# H3 Histone H3.3, Oryza sativa

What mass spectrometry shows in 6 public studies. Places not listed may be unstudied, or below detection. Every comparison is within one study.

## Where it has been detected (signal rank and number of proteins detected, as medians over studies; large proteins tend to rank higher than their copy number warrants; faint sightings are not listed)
seed [no. 450 of 6000 (1 study)]
shoot (Oryza sativa with Rhizoctonia solani) [no. 470 of 4300 (1 study)]
shoot [no. 630 of 4300 (1 study)]
leaf [no. 1100 of 6800 (4 studies, 45 to 2100)]

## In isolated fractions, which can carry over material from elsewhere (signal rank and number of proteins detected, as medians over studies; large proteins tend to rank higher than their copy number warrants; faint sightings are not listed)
chloroplasts, membranes [no. 100 of 440 (1 study)]
shoot, extracellular vesicles [no. 820 of 3900 (1 study)]

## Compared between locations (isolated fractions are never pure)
seed vs leaf, in Oryza sativa: 7.1x higher (n=3)